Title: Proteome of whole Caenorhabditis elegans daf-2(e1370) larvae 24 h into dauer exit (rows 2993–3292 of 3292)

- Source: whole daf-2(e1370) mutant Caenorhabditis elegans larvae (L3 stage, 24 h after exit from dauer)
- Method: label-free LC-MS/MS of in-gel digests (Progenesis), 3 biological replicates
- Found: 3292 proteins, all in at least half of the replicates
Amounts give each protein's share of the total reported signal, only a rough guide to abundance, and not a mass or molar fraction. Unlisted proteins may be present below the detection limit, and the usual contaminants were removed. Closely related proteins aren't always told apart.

Gene	Description	Abundance (ppm)
npp-11	Nuclear Pore complex Protein	1.4
pcp-2	Prolyl Carboxy Peptidase like	1.4
phm-2	Pharyngeal muscle protein 2	1.4
CELE_R11A8.7	K Homology domain-containing protein	1.4
CELE_Y39A3CL.4	TLDc domain-containing protein	1.4
ceh-44	Homeobox protein cut-like ceh-44	1.4
CELE_F58F9.3	Restriction endonuclease	1.4
B0564.2	Fe2OG dioxygenase domain-containing protein	1.4
rol-8	Cuticle collagen 6	1.4
CELE_K11H12.8	Growth hormone-inducible transmembrane protein	1.4
pitr-1	Phosphate transporter	1.4
acsd-1	2-amino-3-carboxymuconate-6-semialdehyde decarboxylase	1.4
tgt-2	Queuine tRNA-ribosyltransferase accessory subunit 2	1.4
rab-37	RAB family	1.4
CELE_T27A3.6	Molybdopterin synthase catalytic subunit	1.4
mrps-24	Small ribosomal subunit protein uS3m	1.4
CELE_M4.1	FHA domain-containing protein	1.4
R05G6.4	Nitric oxide synthase-interacting protein homolog	1.4
dct-6	Protein dct-6	1.4
aqp-11	AQuaPorin or aquaglyceroporin related	1.4
CELE_Y50D4B.4	PAW domain-containing protein	1.3
B0207.6	GPN-loop GTPase 2	1.3
cdgs-1	Phosphatidate cytidylyltransferase	1.3
spr-2	Suppressor of PResenilin defect	1.3
CELE_D2021.4	Acyl-CoA thioesterase-like C-terminal domain-containing protein	1.3
rbg-1	Rab3 GTPase-activating protein catalytic subunit	1.3
CELE_H05C05.1	RRM domain-containing protein	1.3
CELE_Y17G7B.10	NAD kinase 2, mitochondrial	1.3
ver-3	Tyrosine-protein kinase receptor ver-3	1.3
gstk-2	Glutathione s-transferase kappa 2	1.3
dys-1	DYStrophin related	1.3
ncx-1	Na/Ca eXchangers	1.3
CELE_ZK430.7	DDB1- and CUL4-associated factor 13	1.3
rga-1	Rho GTPase Activating protein	1.3
ncl-1	Uncharacterized protein	1.3
tmem-135	Transmembrane protein 135 homolog	1.3
mel-46	ATP-dependent RNA helicase	1.3
CELE_F18F11.1	Peroxisomal membrane protein 4	1.3
exo-3	DNA-(apurinic or apyrimidinic site) lyase	1.3
CELE_ZK973.11	Thioredoxin domain-containing protein	1.2
CELE_R13D11.4	aralkylamine N-acetyltransferase	1.2
klp-7	Kinesin-like protein	1.2
trpp-6	TRansport Protein Particle	1.2
CELE_F33D11.10	RNA helicase	1.2
C46H11.2	Flavin-containing monooxygenase	1.2
zyx-1	Zyxin	1.2
exc-4	Chloride intracellular channel exc-4	1.2
rsp-7	Probable splicing factor, arginine/serine-rich 7	1.2
CELE_Y32F6B.1	Solute carrier organic anion transporter family member	1.2
C06H5.6	Major facilitator superfamily (MFS) profile domain-containing protein	1.2
smg-2	Regulator of nonsense transcripts 1	1.2
apd-3	AdaPtin, Delta chain (Clathrin associated complex)	1.2
mtp-18	Mitochondrial fission process protein 1	1.2
mrp-2	ABC-type glutathione-S-conjugate transporter	1.2
lsm-5	LSM Sm-like protein	1.2
C34D4.4	Uncharacterized Golgi apparatus membrane protein-like protein C34D4.4	1.2
CELE_K01C8.1	L-serine deaminase	1.2
CELE_ZC443.1	NADP-dependent oxidoreductase domain-containing protein	1.2
ztf-4	Zinc finger putative Transcription Factor family	1.2
tlk-1	Tousled-Like Kinase	1.2
aman-1	Alpha-mannosidase	1.2
pqn-41	Polyglutamine-repeat protein pqn-41	1.2
ZC373.5	Probable methylthioribulose-1-phosphate dehydratase	1.1
Y48A6B.9	Enoyl-[acyl-carrier-protein] reductase, mitochondrial	1.1
CELE_R07E3.6	Prion-like-(Q/N-rich)-domain-bearing protein	1.1
suf-1	SUppressor-of-Forked (Drosophila) homolog	1.1
C52A10.1	Carboxylic ester hydrolase	1.1
hum-9	Heavy chain, Unconventional Myosin	1.1
cku-80	ATP-dependent DNA helicase II subunit 2	1.1
sago-1	Piwi-like protein	1.1
cyh-1	CYclin H	1.1
pxn-2	Peroxidasin homolog pxn-2	1.1
mvb-12	MVB (Yeast MultiVesicular Body sorting factor) related	1.1
hsr-9	Protein hsr-9	1.1
src-1	Tyrosine protein-kinase src-1	1.1
gip-2	Gamma-tubulin interacting protein 2	1.1
CELE_R05H10.3	Dot/Icm T4SS effector	1.1
CELE_T03F7.7	CRAL-TRIO domain-containing protein	1.1
CELE_F54A3.2	TOG domain-containing protein	1.1
CELE_M01F1.4	Transmembrane protein 245	1.1
CELE_Y77E11A.7	SET domain-containing protein	1.1
lin-35	Retinoblastoma-like protein homolog lin-35	1.1
algn-2	Asparagine Linked Glycosylation (ALG) homolog, Nematode	1.1
unc-104	Kinesin-like protein unc-104	1
let-4	Leucine-rich repeat-containing protein let-4	1
wapl-1	Wings apart-like protein homolog 1	1
cpt-6	Carnitine Palmitoyl Transferase	1
acl-5	ACyLtransferase-like	1
C03A3.2	Transmembrane protein 104 homolog	1
CELE_F53F4.13	Minor capsid protein	1
ppk-1	PIP Kinase	1
samt-1	SAM (S-Adenosyl Methionine) Transporter	1
hmp-2	HuMPback (Dorsal lumps)	1
let-2	Collagen alpha-2(IV) chain	1
pgp-4	P-GlycoProtein related	1
ddo-2	D-aspartate oxidase 2	0.99
esyt-2	Extended SYnapTotagmin homolog	0.99
wrk-1	Wrapper/Rega-1/Klingon homolog	0.99
tpst-1	Protein-tyrosine sulfotransferase A	0.98
nmat-2	Nicotinamide/nicotinic acid mononucleotide adenylyltransferase 2	0.98
ora-1	Onchocerca Related Antigen family	0.98
ddl-3	Daf-16-Dependent Longevity (WT but not daf-16 lifespan increased)	0.97
prmt-6	PRotein arginine MethylTransferase	0.96
pgp-3	Multidrug resistance protein pgp-3	0.95
CELE_Y54G2A.75	Thioredoxin-like protein	0.95
rbc-2	RaBConnectin related	0.94
F59B2.3	N-acetylglucosamine-6-phosphate deacetylase	0.94
CELE_Y57A10A.13	3'-5' exonuclease domain-containing protein	0.94
iars-2	Isoleucyl Amino-acyl tRNA Synthetase	0.92
fbxc-52	F-box C protein	0.92
pssy-1	PhosphatidylSerine SYnthase	0.92
sig-7	Peptidyl-prolyl cis-trans isomerase sig-7	0.92
usip-1	U6 snRNA-specific terminal uridylyltransferase	0.92
tgt-1	Queuine tRNA-ribosyltransferase catalytic subunit	0.92
nrf-5	Nose resistant to fluoxetine protein 5	0.91
smg-3	Suppressor with Morphological effect on Genitalia	0.91
rrf-1	RNA-dependent RNA polymerase Family	0.9
pkc-2	Protein kinase C	0.9
famk-1	Extracellular serine/threonine protein kinase CeFam20	0.9
CELE_ZC8.6	Phosphatidylinositol 4-kinase type 2	0.89
aka-1	A Kinase Anchor protein	0.89
nnt-1	Nicotinamide Nucleotide Transhydrogenase	0.89
vps-45	Related to yeast Vacuolar Protein Sorting factor	0.89
CELE_T23B3.2	Plasma membrane proteolipid 3	0.88
sfa-1	SF1 protein	0.88
fusm-2	Mitochondrial elongation factor G2	0.88
CELE_F56C9.10	BCAS3 WD40 domain-containing protein	0.87
C14B9.8	Probable phosphorylase b kinase regulatory subunit alpha	0.87
lem-2	LEM protein 2	0.86
szy-2	Suppressor of ZYg-1	0.85
CELE_Y54E5A.2	Recep_L_domain domain-containing protein	0.85
ZK686.2	Putative ATP-dependent RNA helicase ZK686.2	0.85
memo-1	Protein memo-1 homolog	0.85
air-1	Aurora/Ipl1 Related kinase	0.84
CELE_Y49E10.21	RAD50-interacting protein 1	0.84
CELE_H20J04.4	RNA helicase	0.83
mrp-1	ABC-type glutathione-S-conjugate transporter	0.83
CELE_F10G7.10	Uncharacterized protein	0.83
ubh-2	Ubiquitin carboxyl-terminal hydrolase	0.83
CELE_F07F6.8	Apolipoprotein L3-like	0.83
C23H4.7	Carboxylic ester hydrolase	0.83
T23D8.3	Protein LTV1 homolog	0.82
CELE_T12A2.1	Uncharacterized protein	0.82
cox-15	Cytochrome OXidase assembly protein	0.81
rcan-1	Calcipressin-like protein	0.8
pars-2	Prolyl Amino-acyl tRNA Synthetase	0.8
dlc-2	Probable dynein light chain 2, cytoplasmic	0.79
CELE_T13G4.4	Hcy-binding domain-containing protein	0.79
usp-50	Ubiquitin Specific Protease	0.79
CELE_F18C12.3	Serum response factor-binding protein 1	0.79
bmk-1	Kinesin-like protein	0.78
CELE_F25H9.6	Flavoprotein domain-containing protein	0.78
CELE_T21D12.12	BPTI/Kunitz inhibitor domain-containing protein	0.78
CELE_Y47G6A.19	Zinc carboxypeptidase A 1	0.77
CELE_F21D5.3	Multicopper oxidase	0.76
CELE_T21B10.3	THO complex subunit 2	0.75
CELE_R01H10.7	Inositol polyphosphate-4-phosphatase	0.74
CELE_F56A8.9	CAB39 protein	0.74
CELE_F32A7.4	Methyltransferase-like protein 17, mitochondrial	0.73
mrp-7	Multidrug resistance protein mrp-7	0.72
CELE_T28H10.3	legumain	0.71
pgp-6	P-GlycoProtein related	0.71
farl-11	FAR (Factor ARrest) Like	0.71
riok-2	Serine/threonine-protein kinase RIO2	0.7
sdpn-1	SynDaPiN (Synaptic dynamin binding protein) homolog	0.7
C08F8.2	ATP-dependent RNA helicase SUV3 homolog, mitochondrial	0.69
sec-6	Exocyst complex component 3	0.69
best-14	Bestrophin homolog 14	0.68
C29E4.15	DUF2189 domain-containing protein	0.68
CELE_F01F1.2	COX assembly mitochondrial protein	0.67
cnnm-1	Metal transporter cnnm-1	0.65
CELE_T20F5.6	RING-type domain-containing protein	0.65
spp-11	Saposin-like protein 11	0.65
faah-3	Fatty Acid Amide Hydrolase homolog	0.64
fbxc-31	F-box C protein	0.64
lin-5	Spindle apparatus protein lin-5	0.64
B0379.1	Uncharacterized protein	0.64
oga-1	O-GlcNAc selective N-Acetyl-beta-D-glucosaminidase (O-GlcNAcase)	0.64
gcy-28	Receptor-type guanylate cyclase gcy-28	0.63
CELE_Y105E8A.25	DH domain-containing protein	0.62
rpom-1	DNA-directed RNA polymerase	0.62
C52E12.1	RING-type E3 ubiquitin transferase	0.6
rsp-5	Probable splicing factor, arginine/serine-rich 5	0.6
C01B10.9	Bis(5'-adenosyl)-triphosphatase	0.6
clec-168	C-type LECtin	0.59
abt-4	ABC Transporter family	0.59
pnk-4	PaNtothenate Kinase	0.59
CELE_F25B4.7	ADP/ATP translocase	0.58
catp-3	Cation transporting ATPase	0.57
CELE_T06D8.10	Peroxidase	0.57
wdfy-3	WD40 and FYVE domain protein	0.57
CELE_F56A11.5	MOSC domain-containing protein	0.57
CELE_Y48E1C.4	SnoaL-like domain-containing protein	0.56
klp-19	Kinesin-like protein klp-19	0.56
CELE_Y110A7A.9	WD repeat-containing protein 11	0.56
qua-1	Protein qua-1	0.56
C29G2.6	Uncharacterized protein C29G2.6	0.56
immp-2	Inner Mitochondrial Membrane Protease	0.55
laat-1	Lysosome Associated Amino acid Transporter	0.55
fut-8	Alpha-(1,6)-fucosyltransferase	0.55
pro-2	Nucleolar complex protein 2 homolog	0.54
rsd-3	ENTH domain-containing protein	0.54
met-2	Histone-lysine N-methyltransferase met-2	0.52
cfim-2	Cleavage Factor IM (CFIm) homolog	0.52
C04G6.4	Protein TIC	0.5
acl-14	ACyLtransferase-like	0.5
C47E12.2	ADP/ATP translocase	0.5
ptr-14	PaTched Related family	0.49
tre-3	Trehalase	0.49
ptr-11	PaTched Related family	0.48
capg-1	Condensin complex subunit capg-1	0.48
dao-5	Nucleolar protein dao-5	0.47
mtk-1	MTK1/MEKK4 homolog	0.47
frm-5.1	FERM domain (Protein4.1-ezrin-radixin-moesin) family	0.47
riok-3	Serine/threonine-protein kinase RIO3	0.46
cul-5	Cullin-5	0.46
tag-179	Dol-P-Glc:Glc(2)Man(9)GlcNAc(2)-PP-Dol alpha-1,2-glucosyltransferase	0.46
pix-1	PIX (PAK (P21-activated kinase) Interacting eXchange factor) homolog	0.46
sgk-1	Serine/threonine-protein kinase sgk-1	0.45
C50D2.7	Probable ADP-dependent glucokinase	0.45
ehbp-1	EH (Eps-15-homology) domain Binding Protein family	0.44
CELE_Y75B8A.24	1-phosphatidylinositol 4-kinase	0.44
CELE_K07B1.4	Acyltransferase	0.44
nol-9	Polynucleotide 5'-hydroxyl-kinase nol-9	0.43
vps-16	Vacuolar protein sorting-associated protein 16 homolog	0.42
gst-11	Glutathione S-Transferase	0.42
cdk-11.1	Cyclin-dependent kinase 11.1	0.42
unc-16	JNK-interacting protein	0.42
CELE_ZK688.5	Ubiquitin-like domain-containing protein	0.41
dpy-28	Condensin complex subunit 1	0.41
hum-6	Unconventional myosin heavy chain 6	0.41
acs-20	Fatty Acid CoA Synthetase family	0.41
denn-4	DENN domain type RAB GEF	0.4
gcc-2	GRIP and coiled-coil domain-containing protein 2	0.4
gad-1	Gastrulation defective protein 1	0.39
mup-4	Transmembrane matrix receptor MUP-4	0.39
CELE_Y51H7C.5	Fe2OG dioxygenase domain-containing protein	0.39
5N226	Putative low density lipoprotein receptor associated protein (37.4 kD)	0.38
C56G2.3	Uncharacterized protein C56G2.3	0.38
Y67D2.5	N-acetyltransferase 9-like protein	0.38
cab-1	Protein cab-1	0.38
pbrm-1	PolyBRoMo domain containing	0.37
R166.3	Uncharacterized protein R166.3	0.37
msh-2	MSH (MutS Homolog) family	0.37
fld-1	TLC domain-containing protein fld-1	0.36
cmk-1	Calcium/calmodulin-dependent protein kinase type 1	0.36
C23G10.7	Probable tRNA (uracil-O(2)-)-methyltransferase	0.36
nol-10	NucleOLar protein	0.36
nrde-2	Nuclear exosome regulator NRDE2	0.36
CELE_R08F11.1	Non-lysosomal glucosylceramidase	0.36
smg-6	Suppressor with Morphological effect on Genitalia	0.35
C27A7.1	Ectonucleotide pyrophosphatase/phosphodiesterase C27A7.1	0.34
kmo-1	Kynurenine 3-monooxygenase	0.34
F21D5.5	Uncharacterized protein F21D5.5	0.34
C35D10.5	Ubiquinol-cytochrome c chaperone domain-containing protein	0.34
aex-6	small monomeric GTPase	0.34
CELE_T10B11.6	Transmembrane protein 53	0.34
acl-9	ACyLtransferase-like	0.34
smc-4	Structural maintenance of chromosomes protein 4	0.34
crml-1	CARMIL (Capping, ARp2/3, Myosin I Linker protein) homolog	0.34
lin-66	GATA-type domain-containing protein	0.32
spon-1	SPONdin (Extracellular matrix glycoprotein) family	0.31
lig-4	DNA ligase IV	0.31
hmg-5	HMG box-containing protein 5	0.3
algn-11	GDP-Man:Man(3)GlcNAc(2)-PP-Dol alpha-1,2-mannosyltransferase	0.3
tre-1	Trehalase	0.3
math-26	MATH (Meprin-associated Traf homology) domain containing	0.29
prpf-4	Vertebrate Pre-mRNA Processing Factor	0.28
deps-1	P-granule-associated protein deps-1	0.28
CELE_K11D2.5	Mitochondrial transcription termination factor family protein	0.28
capg-2	CAP-G condensin subunit	0.27
F37A4.1	Uncharacterized protein F37A4.1	0.27
mut-7	Exonuclease mut-7	0.27
cdc-73	Cell division cycle protein 73	0.26
thoc-2	THO Complex (Transcription factor/nuclear export) subunit	0.26
fem-2	Protein phosphatase fem-2	0.26
CELE_F02E9.10	WD_REPEATS_REGION domain-containing protein	0.26
CELE_Y56A3A.31	SOSS complex subunit A homolog	0.25
maa-1	Membrane Associated Acyl-CoA binding protein	0.25
cerk-1	Ceramide kinase 1	0.22
CELE_Y39A1A.22	Xenotropic and polytropic retrovirus receptor 1 homolog	0.22
sap-49	Splicing factor 3B subunit 4	0.22
C25H3.8	Uncharacterized protein	0.21
CELE_W02H5.8	Triokinase/FMN cyclase	0.21
epg-5	Ectopic P granules protein 5	0.19
CELE_Y6B3B.9	C2H2-type domain-containing protein	0.18
dec-7	Defecation cycle abnormal dec-7	0.16
CELE_T10B10.3	RUN domain-containing protein	0.16
xnp-1	Transcriptional regulator ATRX homolog	0.15
bam-2	Neurexin-related protein bam-2	0.14
acl-3	ACyLtransferase-like	0.13
tyr-4	TYRosinase	0.12
C56C10.11	Uncharacterized protein	0.12
CELE_F49E8.7	BACK domain-containing protein	0.12
atg-2	Autophagy-related protein 2	0.12
cdk-5	Cyclin-dependent-like kinase 5	0.11
efhd-1	EF HanD calcium binding protein	0.098
jac-1	Juxtamembrane domain-Associated Catenin	0.087
dcaf-1	DDB1- and CUL4-associated factor homolog 1	0.048
fli-1	Protein flightless-1 homolog	0.033